**GTPase Era (era) in Clostridioides difficile**

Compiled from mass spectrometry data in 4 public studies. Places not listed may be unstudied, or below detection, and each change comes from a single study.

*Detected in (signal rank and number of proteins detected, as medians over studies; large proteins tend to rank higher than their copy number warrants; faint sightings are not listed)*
* cultured cells (Clostridioides difficile with Agathobacter rectalis) | #310 of 1700 (1 study)
* cultured cells | #380 of 1600 (3 studies, 350 to 510)
* spores | #640 of 1100 (1 study)